## Cbx3 Chromobox protein homolog 3, Mus musculus [P23198] (entries 1 to 240 of 481)

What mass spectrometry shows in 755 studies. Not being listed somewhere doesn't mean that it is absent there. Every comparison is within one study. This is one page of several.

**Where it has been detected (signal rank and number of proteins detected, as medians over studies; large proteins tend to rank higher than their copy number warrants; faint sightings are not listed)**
orthotopic ovarian tumor	rank 24 of 930 (1 study)
preMegE bone marrow progenitors	rank 74 of 4200 (1 study)
hematopoietic progenitor cells	rank 100 of 6600 (1 study)
splenic marginal zone B cells	rank 89 of 4900 (1 study)
marginal zone B cells	rank 89 of 4900 (1 study)
spleen T cells	rank 80 of 3300 (1 study)
bone marrow pro/pre-B cells	rank 97 of 4200 (1 study)
pre-B cells	rank 92 of 3000 (2 studies, 10 to 180)
B cells	rank 150 of 6000 (3 studies, 140 to 1200)
cortical GFP-negative cells	rank 130 of 3900 (2 studies, 120 to 140)
activated splenocytes	rank 150 of 5000 (1 study)
lung adenocarcinoma cells	rank 150 of 5500 (1 study)
preCFU-E bone marrow progenitors	rank 140 of 4400 (1 study)
pluripotent stem cells	rank 180 of 7000 (1 study)
spleen B cells	rank 170 of 5900 (2 studies, 160 to 190)
blood basophils	rank 140 of 3700 (1 study)
natural killer cells	rank 160 of 4600 (1 study)
CD4+ T cells	rank 190 of 6100 (9 studies, middle half 140 to 250)
small cell lung cancer cells	rank 190 of 5700 (1 study)
T cells	rank 180 of 5100 (4 studies, 130 to 840)
blood myeloid cells	rank 200 of 6000 (1 study)
naive CD8+ T cells	rank 180 of 4700 (2 studies, 140 to 230)
splenic CD4+ T cells	rank 110 of 1700 (1 study)
neural retina	rank 220 of 6200 (2 studies, 190 to 250)
pancreatic cancer cells	rank 240 of 7100 (1 study)
CD8+ T cells	rank 230 of 6500 (15 studies, middle half 140 to 270)
Hoxb8-FL cells	rank 160 of 2600 (1 study)
retinal progenitor cells	rank 220 of 4700 (1 study)
cancer-associated fibroblasts	rank 230 of 5500 (1 study)
fetal liver HSPCs	rank 190 of 3800 (1 study)
C2C12 myoblasts	rank 130 of 1700 (1 study)
peritoneal macrophages	rank 260 of 6800 (1 study)
IMG microglial cells	rank 290 of 7700 (2 studies, 200 to 390)
mammary xenograft tumor (Homo sapiens with Mus musculus)	rank 300 of 8100 (1 study)
CGR8 cells	rank 260 of 6000 (1 study)
bone marrow stromal cells	rank 96 of 800 (1 study)
splenic red pulp macrophages	rank 270 of 6400 (1 study)
Hoxb8 progenitor cells	rank 250 of 4800 (1 study)
spinal cord stem cell cultures	rank 260 of 4900 (1 study)
skin fibroblasts	rank 270 of 5400 (1 study)
Hepa 1-6 cells	rank 290 of 6100 (2 studies, 270 to 310)
induced regulatory T cells	rank 230 of 3800 (1 study)
posterior presomitic mesoderm	rank 330 of 7400 (1 study)
thymus	rank 340 of 7800 (3 studies, 210 to 810)
anterior presomitic mesoderm	rank 340 of 7500 (1 study)
activated T cells	rank 190 of 2300 (1 study)
hepatoma cells	rank 370 of 8600 (1 study)
kidney medullary cells	rank 280 of 4200 (1 study)
microglia	rank 330 of 5600 (10 studies, middle half 240 to 470)
lung neutrophils	rank 280 of 4000 (2 studies, 220 to 340)
tail tendon	rank 220 of 2300 (1 study)
somites	rank 400 of 7500 (1 study)
T-cell blasts	rank 290 of 4100 (1 study)
small intestine	rank 330 of 5200 (3 studies, 240 to 1400)
neocortex	rank 330 of 5100 (1 study)
iKras PDAC cells	rank 330 of 5100 (1 study)
cortical neurons (Mus musculus with West Nile virus)	rank 320 of 4800 (1 study)
neuroblastoma tumor	rank 430 of 8200 (2 studies, 320 to 530)
hematopoietic stem cells	rank 190 of 1500 (3 studies, 95 to 320)
Neuro-2a cells	rank 350 of 5200 (4 studies, 180 to 540)
kidney abscess (Mus musculus with Staphylococcus aureus)	rank 220 of 2100 (1 study)
blood progenitor cells	rank 440 of 8300 (1 study)
γδT17 cells	rank 380 of 6100 (1 study)
muscle stem cells	rank 380 of 5900 (2 studies, 370 to 380)
KP-1 cells	rank 300 of 3600 (1 study)
pancreatic cancer organoids	rank 360 of 5100 (1 study)
embryonic stem cells	rank 360 of 5000 (25 studies, middle half 290 to 490)
E0771 cells	rank 400 of 6000 (1 study)
RIL-175 cells	rank 230 of 1900 (1 study)
bone marrow neutrophils	rank 340 of 4000 (3 studies, 180 to 510)
leukemia stem cells	rank 410 of 6100 (2 studies, 160 to 670)
muscle satellite cells	rank 280 of 2700 (1 study)
cortical cultures	rank 280 of 2700 (2 studies, 67 to 500)
forebrain excitatory neurons	rank 380 of 4700 (1 study)
lens	rank 310 of 3100 (2 studies, 180 to 440)
AML12 cells	rank 370 of 4100 (3 studies, 310 to 990)
abscess interface (Mus musculus with Staphylococcus aureus)	rank 270 of 2200 (1 study)
cytotoxic T cells	rank 470 of 6600 (5 studies, 370 to 580)
AML cells	rank 440 of 5600 (1 study)
rod photoreceptors	rank 190 of 1100 (1 study)
cultured microglia	rank 490 of 7000 (1 study)
olfactory bulb	rank 360 of 3600 (3 studies, 280 to 1100)
tenocytes	rank 470 of 6200 (1 study)
renal proximal tubule cells	rank 270 of 2000 (1 study)
bone marrow inflammatory monocytes	rank 500 of 6700 (1 study)
head	rank 460 of 5800 (1 study)
cortical cultures (Mus musculus with Human alphaherpesvirus 1)	rank 390 of 4100 (1 study)
neural progenitor cells	rank 300 of 2400 (3 studies, 270 to 330)
activated B cells	rank 540 of 7800 (2 studies, 480 to 610)
NIH-3T3 cells	rank 400 of 4300 (9 studies, middle half 350 to 550)
ovary	rank 520 of 6900 (2 studies, 270 to 770)
Y1 cells	rank 370 of 3400 (1 study)
spleen	rank 490 of 6100 (13 studies, middle half 240 to 860)
naive CD4+ T cells	rank 370 of 3500 (4 studies, 160 to 2100)
dentate gyrus granule cell layer	rank 390 of 3700 (1 study)
Ba/F3 cells	rank 450 of 4900 (3 studies, 400 to 880)
immortalized bone marrow-derived macrophages	rank 430 of 4400 (5 studies, 340 to 1700)
calvarial osteoblasts	rank 450 of 4800 (1 study)
Renca cells	rank 200 of 920 (1 study)
cardiac outflow tract	rank 520 of 6200 (1 study)
MutuDC cells	rank 530 of 6400 (1 study)
neural stem cells	rank 400 of 3600 (4 studies, 260 to 810)
gastruloids	rank 480 of 5000 (1 study)
embryo	rank 510 of 5700 (1 study)
pancreatic epithelial cells	rank 500 of 5400 (1 study)
KPK cells	rank 410 of 3700 (1 study)
spinal cord macrophages	rank 630 of 8400 (1 study)
Hoxb8-derived neutrophils	rank 430 of 3900 (1 study)
Th2 cells	rank 590 of 7200 (2 studies, 490 to 690)
monocytic MDSCs	rank 300 of 1900 (1 study)
large intestine	rank 620 of 7300 (1 study)
CT26 cells	rank 340 of 2100 (1 study)
spinal cord neural stem cells	rank 540 of 5400 (1 study)
bone marrow monocytes	rank 470 of 4100 (1 study)
BV-2 cells	rank 570 of 6000 (5 studies, 400 to 940)
intestinal dendritic cells	rank 180 of 580 (1 study)
mIMCD-3 cells	rank 530 of 5100 (2 studies, 300 to 760)
peritoneal exudate cells	rank 510 of 4700 (1 study)
Pfa1 cells	rank 470 of 4100 (1 study)
primary myoblasts	rank 530 of 5000 (2 studies, 490 to 580)
LSK hematopoietic stem and progenitor cells	rank 300 of 1500 (1 study)
glomerular endothelial cells	rank 490 of 4000 (1 study)
EpH4 cells	rank 330 of 1800 (1 study)
seminal vesicle	rank 180 of 560 (1 study)
inhibitory forebrain neurons	rank 480 of 3800 (1 study)
embryonic cerebral cortex	rank 620 of 6200 (2 studies, 440 to 800)
Pfa1 embryonic fibroblasts	rank 350 of 1900 (1 study)
mammary tumor cells	rank 420 of 2800 (2 studies, 360 to 480)
J774A.1 cells	rank 620 of 5900 (1 study)
forearm bone	rank 650 of 6400 (1 study)
spermatocytes	rank 680 of 7000 (1 study)
pelvis	rank 640 of 6100 (1 study)
retina	rank 460 of 3100 (15 studies, middle half 310 to 670)
fibroblasts	rank 670 of 6400 (2 studies, 390 to 940)
femur	rank 660 of 6200 (1 study)
cochlea	rank 300 of 1300 (1 study)
colon epithelium (Mus musculus with Citrobacter rodentium)	rank 690 of 6300 (1 study)
intestinal organoids	rank 590 of 4600 (3 studies, 390 to 1000)
Hoxb8-derived macrophages	rank 590 of 4300 (1 study)
MEF cells	rank 660 of 5100 (1 study)
Paneth cells	rank 620 of 4600 (1 study)
macrophages	rank 700 of 5500 (2 studies, 470 to 920)
bone marrow	rank 490 of 2600 (5 studies, 80 to 990)
back skin	rank 580 of 3600 (1 study)
kidney cortex	rank 410 of 1800 (1 study)
colon crypt stem cells	rank 390 of 1600 (1 study)
CLU177 cells	rank 620 of 4100 (1 study)
blastocyst	rank 630 of 4200 (5 studies, 600 to 3100)
LM3 cells	rank 770 of 5800 (1 study)
liver sinusoidal endothelial cells	rank 820 of 6500 (1 study)
sublingual gland	rank 630 of 3900 (1 study)
forepaw	rank 600 of 3500 (1 study)
RAW264.7 cells	rank 720 of 4900 (5 studies, 320 to 940)
Paneth cells (Mus musculus with Salmonella enterica)	rank 700 of 4600 (1 study)
embryonic fibroblasts	rank 720 of 4800 (26 studies, middle half 380 to 1100)
hippocampal CA pyramidal cell layer	rank 660 of 3800 (1 study)
colon absorptive progenitor cells	rank 440 of 1600 (1 study)
cortical neurons	rank 760 of 4900 (9 studies, middle half 320 to 1200)
NCU10K cells	rank 660 of 3600 (1 study)
BMA3.1A7 cells	rank 830 of 5500 (1 study)
cerebellum	rank 680 of 3600 (11 studies, middle half 520 to 1000)
mesangial cells	rank 670 of 3500 (1 study)
immortalized macrophages	rank 800 of 4900 (1 study)
brain endothelial cells	rank 700 of 3700 (6 studies, 300 to 3100)
dorsal root ganglion	rank 1000 of 7900 (3 studies, 980 to 1100)
lung tumor-derived cells	rank 490 of 1800 (1 study)
prostate	rank 640 of 3100 (2 studies, 630 to 660)
3T3-L1 adipocytes	rank 640 of 3000 (1 study)
colon secretory progenitor cells	rank 400 of 1100 (1 study)
frontal cortex	rank 790 of 4200 (3 studies, 570 to 1400)
B16-F10 cells	rank 1100 of 7400 (1 study)
glomerulus	rank 810 of 4200 (5 studies, 300 to 1700)
colon enterocytes	rank 480 of 1500 (1 study)
ML-1 cells	rank 1100 of 7000 (1 study)
Th17 cells	rank 870 of 4600 (2 studies, 390 to 1400)
mini-oocytes	rank 1000 of 6000 (1 study)
intestinal crypts	rank 790 of 3800 (2 studies, 710 to 870)
C2C12 myotubes	rank 940 of 5400 (2 studies, 740 to 1100)
MPC3 cells	rank 650 of 2500 (1 study)
colon tuft cells	rank 370 of 830 (1 study)
thoracic aorta	rank 1200 of 7900 (1 study)
MIN6 cells	rank 980 of 5600 (2 studies, 900 to 1100)
preosteoclasts	rank 990 of 5600 (1 study)
cardiac endothelial cells	rank 620 of 2100 (1 study)
osteoclasts	rank 790 of 3400 (1 study)
round spermatids	rank 1100 of 6100 (2 studies, 480 to 1600)
lung fibroblasts	rank 1100 of 7100 (1 study)
gonadal adipose tissue	rank 1100 of 6400 (1 study)
intestine	rank 1100 of 6000 (4 studies, 960 to 1900)
GT1-7 cells	rank 840 of 3700 (1 study)
TtT/GF cells	rank 610 of 2000 (1 study)
forebrain	rank 970 of 4700 (2 studies, 820 to 1100)
reprogrammed hepatocytes	rank 880 of 3800 (1 study)
pericytes	rank 1000 of 5000 (1 study)
diaphragm	rank 1100 of 6100 (1 study)
paw skin	rank 1200 of 6900 (2 studies, 1200 to 1300)
colon	rank 890 of 3700 (10 studies, middle half 840 to 930)
lymph node T cells	rank 1200 of 7000 (1 study)
bone marrow-derived macrophages	rank 980 of 4300 (12 studies, middle half 790 to 1200)
alveolar macrophages	rank 950 of 4000 (1 study)
calvaria	rank 1000 of 4600 (1 study)
LLC cells	rank 1100 of 5500 (1 study)
lung tumor	rank 1100 of 5000 (2 studies, 380 to 1800)
submandibular gland	rank 980 of 3900 (1 study)
cecum	rank 1000 of 4200 (1 study)
bone marrow-derived dendritic cells	rank 860 of 2900 (2 studies, 580 to 1100)
ileum	rank 650 of 1600 (3 studies, 240 to 1500)
lung	rank 1200 of 5400 (20 studies, middle half 630 to 1500)
testis	rank 1200 of 5500 (8 studies, middle half 1100 to 2000)
jejunum	rank 1200 of 5400 (3 studies, 830 to 1800)
astrocytes	rank 1400 of 6800 (2 studies, 1200 to 1600)
circle of Willis	rank 1100 of 4000 (1 study)
colon epithelial cells	rank 1200 of 4700 (5 studies, 590 to 2100)
hippocampal neurons	rank 1400 of 7300 (2 studies, 1400 to 1500)
intestinal epithelial cells	rank 1400 of 7300 (1 study)
brainstem	rank 1200 of 5000 (2 studies, 820 to 1600)
stomach	rank 1500 of 7700 (3 studies, 1200 to 1700)
cerebral cortex	rank 1200 of 5000 (13 studies, middle half 880 to 1400)
small intestine epithelium	rank 1100 of 4200 (2 studies, 950 to 1300)
RAW264.7 cells (Mus musculus with Streptococcus suis)	rank 930 of 2800 (1 study)
granulosa cells	rank 1000 of 3200 (1 study)
bEnd.3 cells	rank 1300 of 5300 (2 studies)
morula	rank 910 of 2400 (4 studies, 780 to 3400)
epididymal white adipose tissue	rank 1300 of 4800 (5 studies, 1200 to 2600)
podocytes	rank 1400 of 5500 (2 studies, 860 to 1900)
aortic arch	rank 770 of 1700 (1 study)
peritoneal mast cells	rank 1300 of 4700 (1 study)
gonadal white adipocytes	rank 1700 of 7600 (1 study)
spermatogonia	rank 1500 of 5900 (2 studies, 120 to 2900)
cortical projection neurons	rank 740 of 1400 (1 study)
ventral tegmental area	rank 1100 of 3200 (1 study)
skin	rank 1000 of 2600 (4 studies, 690 to 1600)
embryo head	rank 1700 of 7400 (1 study)
MH22a cells	rank 1600 of 6300 (1 study)
pancreas	rank 1700 of 7000 (3 studies, 1200 to 1900)
colonic mucus	rank 780 of 1500 (1 study)
hippocampus	rank 1300 of 4300 (37 studies, middle half 1000 to 1600)
striatum	rank 1500 of 5100 (9 studies, middle half 1100 to 1900)
kidney glomerulus	rank 1900 of 8800 (1 study)
alveolar type 2 cells	rank 1200 of 3700 (1 study)